== Tdo2 Tryptophan 2,3-dioxygenase, Rattus norvegicus ==

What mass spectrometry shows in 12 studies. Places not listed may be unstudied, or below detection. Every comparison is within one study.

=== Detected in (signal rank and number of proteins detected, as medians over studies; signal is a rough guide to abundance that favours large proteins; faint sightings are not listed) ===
liver	rank 1400 of 3400 (11 studies, middle half 1100 to 1500)
lung	rank 1800 of 2700 (1 study)

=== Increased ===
liver of adult female Wistar rats; pregnancy (day 18 of gestation) vs non-pregnant: 2.7× (n=7)

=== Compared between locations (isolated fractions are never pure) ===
Rattus norvegicus; testis vs liver, both fresh frozen: quantified only in liver frozen (n=4)